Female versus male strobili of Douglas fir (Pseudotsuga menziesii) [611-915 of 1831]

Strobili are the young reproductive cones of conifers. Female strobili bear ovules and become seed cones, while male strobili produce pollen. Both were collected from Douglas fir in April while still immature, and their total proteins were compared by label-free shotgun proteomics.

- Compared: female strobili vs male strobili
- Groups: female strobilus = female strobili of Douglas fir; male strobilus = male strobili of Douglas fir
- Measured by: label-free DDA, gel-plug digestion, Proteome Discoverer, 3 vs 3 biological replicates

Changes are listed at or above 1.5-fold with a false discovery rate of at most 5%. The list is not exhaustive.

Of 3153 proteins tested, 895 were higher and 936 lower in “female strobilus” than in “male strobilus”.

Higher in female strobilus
translation elongation factor G, putative (PSME_00006930-RA): 5.9-fold; aspartic proteinase nepenthesin-1-like (PSME_00056511-RA): 5.9-fold; ribosomal protein S8 (chloroplast) (PSME_00034559-RA): 5.9-fold; endoglucanase 3-like isoform X1 (PSME_00014943-RA): 5.9-fold; RNA-binding protein CP29B, chloroplastic (PSME_00030979-RA): 5.8-fold; phosphoenolpyruvate carboxylase 4-like (PSME_00044862-RA): 5.8-fold; bark storage protein A (PSME_00020902-RA): 5.8-fold; PSME_00011041-RA: 5.8-fold; probable serine/threonine-protein kinase At5g41260 (PSME_00030932-RA): 5.8-fold; conserved oligomeric Golgi complex subunit 3 (PSME_00006420-RA): 5.7-fold; chlorophyll a-b binding protein 6, chloroplastic-like (PSME_00045363-RA): 5.7-fold.
glucan endo-1,3-beta-glucosidase 3 isoform X2 (PSME_00047600-RA): 5.7-fold; ribulose bisphosphate carboxylase/oxygenase activase, chloroplastic-like isoform X1 (PSME_00014796-RA): 5.7-fold; laccase-12-like (PSME_00013636-RA): 5.7-fold; probable pectinesterase/pectinesterase inhibitor 51 (PSME_00008316-RA): 5.7-fold; protein arginine N-methyltransferase 1.5 (PSME_00000558-RA): 5.6-fold; 4-diphosphocytidyl-2-C-methyl-D-erythritol kinase, chloroplastic/chromoplastic-like (PSME_00015789-RA): 5.5-fold; GDSL esterase/lipase At5g22810 (PSME_00044726-RA): 5.5-fold; ankyrin repeat domain-containing protein 2 (PSME_00018097-RA): 5.5-fold; villin-3 (PSME_00015000-RA): 5.5-fold; isoleucyl-tRNA synthetase family protein (PSME_00005921-RA): 5.4-fold; ADP-glucose pyrophosphorylase family protein (PSME_00007503-RA): 5.4-fold.
60S ribosomal protein L7-2 (PSME_00040767-RA): 5.4-fold; early nodulin-like protein 2 (PSME_00027295-RA): 5.3-fold; ribosomal L1 domain-containing protein 1 isoform X2 (PSME_00057094-RA): 5.3-fold; glucan endo-1,3-beta-glucosidase (PSME_00047537-RA): 5.2-fold; cationic peroxidase 1-like (PSME_00047961-RA): 5.2-fold; allene oxide synthase, chloroplastic-like (PSME_00049267-RA): 5.2-fold; aspartic proteinase nepenthesin-2 (PSME_00033945-RA): 5.2-fold; 40S ribosomal protein S2-2-like (PSME_00012533-RA): 5.2-fold; aspartic proteinase nepenthesin-2-like (PSME_00036238-RA): 5.2-fold; mannosyl-oligosaccharide 1,2-alpha-mannosidase MNS1 isoform X1 (PSME_00004036-RA): 5.1-fold; carbonic anhydrase 2-like (PSME_00004883-RA): 5.1-fold.
probable histone H2B.1-like (PSME_00000376-RA): 5.1-fold; deoxyuridine 5'-triphosphate nucleotidohydrolase (PSME_00050168-RA): 5.1-fold; dihydrofolate reductase-like (PSME_00028700-RA): 5.1-fold; photosystem II 10 kDa polypeptide, chloroplastic (PSME_00052718-RA): 5-fold; ATP synthase CF1 beta chain (chloroplast) (PSME_00018770-RA): 5-fold; 65-kDa microtubule-associated protein 1 (PSME_00006455-RA): 5-fold; ATP-dependent zinc metalloprotease FTSH 2, chloroplastic (PSME_00014507-RA): 4.9-fold; chalcone synthase 1 (PSME_00031000-RA): 4.9-fold; upstream activation factor subunit UAF30-like (PSME_00025168-RA): 4.9-fold; 40S ribosomal protein S4-3 (PSME_00000090-RA): 4.9-fold; small nuclear ribonucleoprotein Sm D1-like (PSME_00002064-RA): 4.9-fold.
beta-galactosidase-like (PSME_00017488-RA): 4.9-fold; 50S ribosomal protein HLP, mitochondrial (PSME_00037658-RA): 4.8-fold; histidinol dehydrogenase, chloroplastic isoform X1 (PSME_00007504-RA): 4.8-fold; uninformative (PSME_00048325-RA): 4.8-fold; glycine-rich cell wall structural protein-like (PSME_00035901-RA): 4.7-fold; photosystem I P700 apoprotein A1 (chloroplast) (PSME_00021857-RA): 4.7-fold; 50S ribosomal protein L9, chloroplastic (PSME_00018465-RA): 4.7-fold; UDP-glycosyltransferase 85A2-like (PSME_00054700-RA): 4.7-fold; 60S ribosomal protein L28-2-like (PSME_00007702-RA): 4.7-fold; suppressor of mec-8 and unc-52 protein homolog 1-like (PSME_00006448-RA): 4.7-fold; MLP-like protein 423 (PSME_00031572-RA): 4.7-fold.
terpene synthase 10-like (PSME_00025552-RA): 4.7-fold; aldehyde dehydrogenase family 3 member F1 (PSME_00009243-RA): 4.7-fold; photosystem II 22 kDa protein, chloroplastic-like (PSME_00032446-RA): 4.7-fold; histone H3.2 (PSME_00020262-RA): 4.7-fold; Uncharacterized protein TCM_006229 (PSME_00037317-RA): 4.6-fold; ribonucleoprotein, chloroplast, putative (PSME_00001855-RA): 4.6-fold; photosystem I P700 apoprotein A1 (chloroplast) (PSME_00036883-RA): 4.6-fold; Signal recognition particle 54 kDa protein (PSME_00038471-RA): 4.6-fold; protein ASPARTIC PROTEASE IN GUARD CELL 2-like (PSME_00014937-RA): 4.6-fold; sucrose synthase 3-like (PSME_00003878-RA): 4.5-fold; cation diffusion facilitator family transporter (PSME_00011762-RA): 4.5-fold.
acyl-CoA-binding domain-containing protein 4 (PSME_00010716-RA): 4.5-fold; probable nucleolar protein 5-2 (PSME_00019428-RA): 4.4-fold; LOW QUALITY PROTEIN: probable alanine--tRNA ligase, chloroplastic (PSME_00008088-RA): 4.4-fold; Haloacid dehalogenase-like hydrolase superfamily protein isoform 1 (PSME_00004842-RA): 4.4-fold; E3 ubiquitin-protein ligase KEG-like isoform X2 (PSME_00021154-RA): 4.4-fold; CF1 beta subunit of ATP synthase (chloroplast) (PSME_00021336-RA): 4.4-fold; histone H3.3 (PSME_00024557-RA): 4.4-fold; threonine dehydratase biosynthetic, chloroplastic-like (PSME_00025339-RA): 4.4-fold; coatomer subunit alpha-1 (PSME_00024193-RA): 4.3-fold; 60S ribosomal protein L10 (PSME_00042423-RA): 4.3-fold; NAD-dependent malic enzyme 59 kDa isoform, mitochondrial (PSME_00011995-RA): 4.3-fold.
benzyl alcohol O-benzoyltransferase (PSME_00025152-RA): 4.3-fold; peroxidase 4-like (PSME_00034191-RA): 4.3-fold; expansin-like protein precursor (PSME_00039258-RA): 4.3-fold; proton pump-interactor 1 (PSME_00042086-RA): 4.3-fold; ATP-citrate synthase alpha chain protein 2 (PSME_00026039-RA): 4.3-fold; 60S ribosomal protein L14-1 (PSME_00020701-RA): 4.3-fold; threonine dehydratase biosynthetic, chloroplastic (PSME_00025338-RA): 4.3-fold; clustered mitochondria protein-like isoform X2 (PSME_00000580-RA): 4.3-fold; probable carboxylesterase 2 (PSME_00035833-RA): 4.3-fold; glutamate--tRNA ligase, cytoplasmic (PSME_00020679-RA): 4.2-fold; histone H2A.1 (PSME_00008213-RA): 4.2-fold.
photosystem I reaction center subunit II, chloroplastic-like (PSME_00015103-RA): 4.2-fold; aspartic proteinase nepenthesin-1-like (PSME_00005638-RA): 4.2-fold; bifunctional epoxide hydrolase 2-like (PSME_00040173-RA): 4.2-fold; 60S ribosomal protein L7-2 (PSME_00042409-RA): 4.2-fold; ruBisCO large subunit-binding protein subunit alpha (PSME_00016110-RA): 4.2-fold; glutamine synthetase cytosolic isozyme (PSME_00014614-RA): 4.2-fold; 50S ribosomal protein L5, chloroplastic (PSME_00011579-RA): 4.2-fold; cytochrome b6-f complex iron-sulfur subunit 2, chloroplastic (PSME_00002475-RA): 4.1-fold; UF642 l-GalL-responsive protein 1 (PSME_00024031-RA): 4.1-fold; eukaryotic translation initiation factor 3 subunit L-like (PSME_00024021-RA): 4.1-fold; protein notum homolog (PSME_00025197-RA): 4.1-fold.
ATP-dependent Clp protease ATP-binding subunit clpA homolog CD4B, chloroplastic (PSME_00000131-RA): 4.1-fold; glutamate decarboxylase 1 (PSME_00012513-RA): 4.1-fold; methylthioribose kinase (PSME_00006299-RA): 4-fold; mannose-1-phosphate guanyltransferase alpha isoform X1 (PSME_00007502-RA): 4-fold; 60S ribosomal protein L35-like (PSME_00033304-RA): 4-fold; DEAD-box ATP-dependent RNA helicase 3, chloroplastic (PSME_00018109-RA): 4-fold; 60S ribosomal protein L32-1 (PSME_00048254-RA): 4-fold; 40S ribosomal protein S3a-like (PSME_00016881-RA): 4-fold; RNA-binding protein 47-like (PSME_00027127-RA): 4-fold; 60S ribosomal protein L31 (PSME_00053840-RA): 3.9-fold; superkiller viralicidic activity 2-like 2 (PSME_00022970-RA): 3.9-fold.
L-ascorbate oxidase homolog (PSME_00002687-RA): 3.9-fold; E3 ubiquitin-protein ligase ORTHRUS 2 isoform X1 (PSME_00024386-RA): 3.9-fold; coatomer subunit epsilon-1 (PSME_00035517-RA): 3.9-fold; Multimeric translocon complex in the outer envelope membrane 132 (PSME_00026748-RA): 3.9-fold; elongation factor TuB, chloroplastic (PSME_00008602-RA): 3.9-fold; (R)-mandelonitrile lyase-like isoform X1 (PSME_00028418-RA): 3.9-fold; pectinesterase (PSME_00043968-RA): 3.9-fold; probable glutamyl endopeptidase, chloroplastic isoform X3 (PSME_00030482-RA): 3.9-fold; uncharacterized oxidoreductase At4g09670 (PSME_00053185-RA): 3.9-fold; Lipid transfer protein (PSME_00026247-RA): 3.9-fold; glucose-6-phosphate/phosphate translocator 2, chloroplastic-like (PSME_00025936-RA): 3.8-fold.
oxygen-evolving enhancer protein 2, chloroplastic (PSME_00003538-RA): 3.8-fold; patellin-6 (PSME_00047618-RA): 3.8-fold; probable aldo-keto reductase 4 (PSME_00021883-RA): 3.8-fold; monodehydroascorbate reductase (PSME_00041823-RA): 3.8-fold; phospho-2-dehydro-3-deoxyheptonate aldolase 2, chloroplastic (PSME_00030002-RA): 3.8-fold; aldehyde dehydrogenase family 2 member C4 isoform X2 (PSME_00015755-RA): 3.8-fold; aldose 1-epimerase (PSME_00032898-RA): 3.8-fold; UDP-glucose:glycoprotein glucosyltransferase-like (PSME_00003126-RA): 3.7-fold; histidine--tRNA ligase (PSME_00008417-RA): 3.7-fold; 3-ketoacyl-CoA thiolase 2, peroxisomal isoform X1 (PSME_00006653-RA): 3.7-fold; 60S ribosomal protein L35a-3-like (PSME_00007301-RA): 3.7-fold.
glycine-rich RNA-binding protein RZ1A-like (PSME_00020927-RA): 3.7-fold; ATP-dependent zinc metalloprotease FTSH 2 (PSME_00003738-RA): 3.7-fold; chlorophyll a-b binding protein 8, chloroplastic (PSME_00027596-RA): 3.6-fold; O2 evolving complex 33kD family protein (PSME_00013348-RA): 3.6-fold; pre-mRNA-splicing factor 38B (PSME_00024820-RA): 3.6-fold; scopoletin glucosyltransferase (PSME_00052472-RA): 3.6-fold; 40S ribosomal protein S3a-like (PSME_00005372-RA): 3.6-fold; probable glucan 1,3-alpha-glucosidase (PSME_00009246-RA): 3.6-fold; probable histone H2A.7 (PSME_00033660-RA): 3.6-fold.

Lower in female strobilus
PUTATIVE TYPE 1 MEMBRANE family protein (PSME_00003890-RA): 5.7-fold; Cyanate hydratase, putative (PSME_00009974-RA): 5.7-fold; BAHD acyltransferase DCR (PSME_00056043-RA): 5.7-fold; Interactor of constitutive active ROPs 2 (PSME_00011219-RA): 5.7-fold; E3 ubiquitin-protein ligase RGLG1-like (PSME_00002049-RA): 5.6-fold; putative proline--tRNA ligase C19C7.06 (PSME_00012693-RA): 5.5-fold; bifunctional UDP-glucose 4-epimerase and UDP-xylose 4-epimerase 1 isoform X2 (PSME_00005262-RA): 5.5-fold; peroxisomal membrane protein 11D-like (PSME_00040213-RA): 5.5-fold; far upstream element-binding protein 1-like (PSME_00003708-RA): 5.4-fold; primary amine oxidase-like (PSME_00046256-RA): 5.4-fold; Stearoy-ACP desaturase (PSME_00026624-RA): 5.4-fold; serine carboxypeptidase-like (PSME_00023459-RA): 5.4-fold; 18.1 kDa class I heat shock protein-like (PSME_00012705-RA): 5.4-fold; receptor-like protein kinase THESEUS 1 (PSME_00038375-RA): 5.4-fold; translocon-associated protein, beta subunit precursor, putative (PSME_00004120-RA): 5.3-fold.
far upstream element-binding protein 1-like (PSME_00025892-RA): 5.3-fold; not_annotated (PSME_00021893-RA): 5.3-fold; proteinaceous RNase P 1, chloroplastic/mitochondrial-like (PSME_00005312-RA): 5.3-fold; PSME_00016490-RA: 5.2-fold; germin-like protein subfamily 1 member 1 (PSME_00052358-RA): 5.2-fold; uncharacterized transmembrane protein DDB_G0289901 (PSME_00036654-RA): 5.2-fold; protein RALF-like 33 (PSME_00037335-RA): 5.2-fold; PSME_00002424-RA: 5.1-fold; probable polygalacturonase isoform X2 (PSME_00034140-RA): 5.1-fold; UDP-glucuronic acid decarboxylase 5 (PSME_00015026-RA): 5-fold; programmed cell death protein 4-like (PSME_00018060-RA): 5-fold; probable NAD(P)H dehydrogenase (quinone) FQR1-like 1 (PSME_00012922-RA): 5-fold; ribulose bisphosphate carboxylase/oxygenase activase, chloroplastic isoform X1 (PSME_00031611-RA): 5-fold; probable inactive receptor kinase At5g10020 (PSME_00007744-RA): 4.9-fold; vicilin-like antimicrobial peptides 2-2 (PSME_00003062-RA): 4.9-fold.
not_annotated (PSME_00026591-RA): 4.9-fold; universal stress protein A-like protein (PSME_00007528-RA): 4.9-fold; alpha-soluble NSF attachment protein-like (PSME_00039135-RA): 4.9-fold; cyprosin (PSME_00022064-RA): 4.9-fold; beta-amylase 1, chloroplastic (PSME_00048762-RA): 4.8-fold; beta-amylase 1, chloroplastic (PSME_00015945-RA): 4.8-fold; pyruvate dehydrogenase E1 component subunit beta (PSME_00021242-RA): 4.8-fold; acyl-coenzyme A thioesterase 9, mitochondrial (PSME_00006766-RA): 4.8-fold; beta-xylosidase/alpha-L-arabinofuranosidase 2 (PSME_00041230-RA): 4.7-fold; vacuolar protein sorting-associated protein VTA1 homolog (PSME_00019374-RA): 4.7-fold; eukaryotic translation initiation factor 3 subunit J-like isoform X2 (PSME_00005897-RA): 4.7-fold; actin (PSME_00002140-RA): 4.7-fold; alcohol dehydrogenase 1-like (PSME_00011204-RA): 4.6-fold; heterogeneous nuclear ribonucleoprotein 1 (PSME_00006609-RA): 4.6-fold; PSME_00024073-RA: 4.6-fold.
probable calcium-binding protein CML49 (PSME_00025306-RA): 4.6-fold; enolase 1, chloroplastic (PSME_00015805-RA): 4.5-fold; pyruvate, phosphate dikinase, chloroplastic (PSME_00017330-RA): 4.5-fold; protein transport protein Sec24-like At3g07100 (PSME_00010258-RA): 4.5-fold; 1-Cys peroxiredoxin PER1 (PSME_00012250-RA): 4.5-fold; dynamin-related protein 3A (PSME_00009567-RA): 4.4-fold; serine carboxypeptidase-like 42 (PSME_00012288-RA): 4.4-fold; dihydrolipoyllysine-residue acetyltransferase component 4 of pyruvate dehydrogenase complex, chloroplastic (PSME_00002566-RA): 4.4-fold; IAA-amino acid hydrolase ILR1-like 5 isoform X1 (PSME_00015665-RA): 4.3-fold; protein FLX-like 2 (PSME_00001293-RA): 4.3-fold; extradiol ring-cleavage dioxygenase-like (PSME_00022126-RA): 4.2-fold; bifunctional L-3-cyanoalanine synthase/cysteine synthase 2, mitochondrial isoform X1 (PSME_00031912-RA): 4.2-fold; CCR4-NOT transcription complex subunit 10-B-like (PSME_00000124-RA): 4.2-fold; protein transport protein SEC31 homolog B (PSME_00005876-RA): 4.2-fold; enolase (PSME_00005258-RA): 4.2-fold.
LOW QUALITY PROTEIN: GDSL esterase/lipase At4g01130 (PSME_00047648-RA): 4.2-fold; S-adenosylmethionine synthase 2 (PSME_00026577-RA): 4.2-fold; protein HOTHEAD-like isoform X1 (PSME_00039380-RA): 4.1-fold; ATPase family AAA domain-containing protein 3-like (PSME_00002432-RA): 4.1-fold; probable polyamine oxidase 5 (PSME_00043255-RA): 4.1-fold; alcohol dehydrogenase-like (PSME_00001072-RA): 4.1-fold; polyadenylate-binding protein RBP45-like isoform X1 (PSME_00011241-RA): 4.1-fold; NAD(P)-binding Rossmann-fold superfamily protein isoform 1 (PSME_00000020-RA): 4.1-fold; isovaleryl-CoA dehydrogenase, mitochondrial (PSME_00034707-RA): 4-fold; ubiquitin-fold modifier-conjugating enzyme 1 (PSME_00048526-RA): 3.9-fold; 26S protease regulatory subunit 6B homolog (PSME_00022650-RA): 3.9-fold; caffeoyl-CoA O-methyltransferase (PSME_00006942-RA): 3.9-fold; L-ascorbate peroxidase, cytosolic (PSME_00033903-RA): 3.9-fold; protein pleiotropic regulatory locus 1 (PSME_00009929-RA): 3.9-fold; ubiquitin domain-containing protein DSK2a-like (PSME_00024470-RA): 3.9-fold.
tubulin beta-8 chain (PSME_00017671-RA): 3.8-fold; V(D)J recombination-activating protein 2 isoform 3 (PSME_00006131-RA): 3.8-fold; methylmalonate-semialdehyde dehydrogenase (PSME_00000126-RA): 3.8-fold; katanin p60 ATPase-containing subunit A1 (PSME_00026527-RA): 3.8-fold; S-adenosylmethionine synthase 5 (PSME_00026579-RA): 3.7-fold; serine hydroxymethyltransferase 4 (PSME_00047747-RA): 3.7-fold; GDSL esterase/lipase At4g01130 (PSME_00012675-RA): 3.7-fold; UBP1-associated protein 2C (PSME_00019974-RA): 3.7-fold; phosphoenolpyruvate carboxykinase (PSME_00017410-RA): 3.7-fold; cysteine-type peptidase, putative (PSME_00001669-RA): 3.6-fold; probable rhamnogalacturonate lyase B (PSME_00001722-RA): 3.6-fold; profilin-2 (PSME_00050777-RA): 3.6-fold; probable phenylalanine--tRNA ligase beta subunit (PSME_00004321-RA): 3.6-fold; apoptotic chromatin condensation inducer in the nucleus isoform X1 (PSME_00022541-RA): 3.6-fold; peptide methionine sulfoxide reductase B5-like isoform X1 (PSME_00025997-RA): 3.6-fold.
lipoamide acyltransferase component of branched-chain alpha-keto acid dehydrogenase complex, mitochondrial isoform X2 (PSME_00053923-RA): 3.6-fold; uncharacterized Rho GTPase-activating protein At5g61530 isoform X2 (PSME_00011313-RA): 3.6-fold; Peptidyl-prolyl cis-trans isomerase Pin1 (PSME_00050277-RA): 3.6-fold; Asparagine synthetase 3 isoform 3 (PSME_00005603-RA): 3.5-fold; ferritin-3, chloroplastic (PSME_00035104-RA): 3.5-fold; phosphoglycerate mutase (PSME_00036591-RA): 3.5-fold; novel plant SNARE 11 (PSME_00020763-RA): 3.5-fold; Fatty acid biosynthesis 1 isoform 1 (PSME_00011872-RA): 3.5-fold; UPF0678 fatty acid-binding protein-like protein At1g79260 (PSME_00042722-RA): 3.5-fold; beta-galactosidase 8 (PSME_00008387-RA): 3.5-fold; protein HOTHEAD-like (PSME_00048296-RA): 3.5-fold; protein TUNICAMYCIN INDUCED 1 (PSME_00009744-RA): 3.5-fold; serine/arginine-rich-splicing factor SR34 (PSME_00015867-RA): 3.5-fold; serine hydroxymethyltransferase 3, chloroplastic-like (PSME_00032204-RA): 3.5-fold; 40S ribosomal protein SA (PSME_00007616-RA): 3.5-fold.
H/ACA ribonucleoprotein complex subunit 2-like protein (PSME_00017628-RA): 3.5-fold; SUN domain-containing protein 3 isoform X1 (PSME_00011426-RA): 3.5-fold; xylose isomerase-like (PSME_00016870-RA): 3.5-fold; asparagine synthetase (PSME_00017263-RA): 3.5-fold; fasciclin-like arabinogalactan protein 4 (PSME_00020574-RA): 3.5-fold; acetylglutamate kinase, chloroplastic-like (PSME_00019499-RA): 3.4-fold; IAA-amino acid hydrolase ILR1-like 6 (PSME_00024920-RA): 3.4-fold; probable apyrase 1 (PSME_00021353-RA): 3.4-fold; probable aldo-keto reductase 1-like (PSME_00031342-RA): 3.4-fold; 3-deoxy-manno-octulosonate cytidylyltransferase, mitochondrial-like (PSME_00017292-RA): 3.4-fold; peroxidase 17-like (PSME_00048542-RA): 3.4-fold; not_annotated (PSME_00005711-RA): 3.4-fold; gamma carbonic anhydrase 1, mitochondrial (PSME_00005366-RA): 3.4-fold; ornithine carbamoyltransferase, chloroplastic (PSME_00045857-RA): 3.3-fold; protein phosphatase methylesterase 1 isoform X2 (PSME_00034752-RA): 3.3-fold.
scopoletin glucosyltransferase (PSME_00052480-RA): 3.3-fold; pyrophosphate-energized vacuolar membrane proton pump-like (PSME_00041149-RA): 3.3-fold; cysteine proteinase RD21a-like (PSME_00021084-RA): 3.3-fold; cinnamoyl-CoA reductase 1 (PSME_00046428-RA): 3.3-fold; phosphatidate phosphatase LPIN2-like (PSME_00018133-RA): 3.3-fold; 2-alkenal reductase (NADP(+)-dependent)-like (PSME_00042587-RA): 3.3-fold; glutathione S-transferase L3-like isoform X1 (PSME_00000862-RA): 3.3-fold; heat shock protein 70 (PSME_00010930-RA): 3.3-fold; Periplasmic beta-glucosidase (PSME_00029794-RA): 3.3-fold; D-3-phosphoglycerate dehydrogenase 1, chloroplastic (PSME_00022324-RA): 3.3-fold; BSD domain containing protein (PSME_00019120-RA): 3.2-fold; ATP synthase delta chain, chloroplastic (PSME_00006772-RA): 3.2-fold; zinc ion-binding protein, putative (PSME_00023998-RA): 3.2-fold; glutathione S-transferase, amino-terminal domain protein (PSME_00010498-RA): 3.2-fold; glycerophosphodiester phosphodiesterase GDPDL6 (PSME_00008228-RA): 3.2-fold.
tryptophan synthase beta chain 1-like (PSME_00036777-RA): 3.2-fold; dihydrolipoyl dehydrogenase 2, chloroplastic (PSME_00015659-RA): 3.2-fold; epoxide hydrolase 4-like isoform X2 (PSME_00045999-RA): 3.2-fold; thiol protease aleurain-like (PSME_00001914-RA): 3.2-fold; subtilisin-like protease SBT2.4 (PSME_00027374-RA): 3.2-fold; arginine biosynthesis bifunctional protein ArgJ, chloroplastic (PSME_00035705-RA): 3.1-fold.

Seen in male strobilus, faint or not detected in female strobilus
peroxidase 56-like, partial (PSME_00049980-RA): 3/3 replicates; double-stranded RNA-binding protein 1-like (PSME_00002310-RA): 3/3 replicates; probable receptor protein kinase TMK1 (PSME_00054912-RA): 3/3 replicates; lipoxygenase isoform X1 (PSME_00018807-RA): 3/3 replicates; actin-related protein 5 (PSME_00017532-RA): 3/3 replicates; heme-binding-like protein At3g10130, chloroplastic (PSME_00036010-RA): 3/3 replicates; protein SRG1 (PSME_00049884-RA): 3/3 replicates; vacuolar protein sorting-associated protein 35B (PSME_00005378-RA): 3/3 replicates; plasma membrane-associated cation-binding protein 1 (PSME_00002972-RA): 3/3 replicates; probable aldo-keto reductase 1 isoform X2 (PSME_00032877-RA): 3/3 replicates; UDP-glycosyltransferase 73C3-like (PSME_00046089-RA): 3/3 replicates.
aspartic proteinase Asp1 (PSME_00014934-RA): 3/3 replicates; hsp70 nucleotide exchange factor FES1 isoform X1 (PSME_00012876-RA): 3/3 replicates; DNA-directed RNA polymerase V subunit 1 (PSME_00013813-RA): 3/3 replicates; hydroquinone glucosyltransferase-like (PSME_00056576-RA): 3/3 replicates; 17.6 kDa class I heat shock protein 2-like (PSME_00053539-RA): 3/3 replicates; expansin-A11-like (PSME_00051817-RA): 3/3 replicates; UDP-glycosyltransferase 74F1-like (PSME_00031065-RA): 3/3 replicates; DUF1262 family protein (PSME_00055364-RA): 3/3 replicates; bifunctional dihydroflavonol 4-reductase/flavanone 4-reductase (PSME_00006885-RA): 3/3 replicates; mitochondrial carnitine/acylcarnitine carrier-like protein (PSME_00038130-RA): 3/3 replicates; glutathione S-transferase U17-like isoform X2 (PSME_00026026-RA): 3/3 replicates.
probable acyl-activating enzyme 1, peroxisomal (PSME_00001699-RA): 3/3 replicates.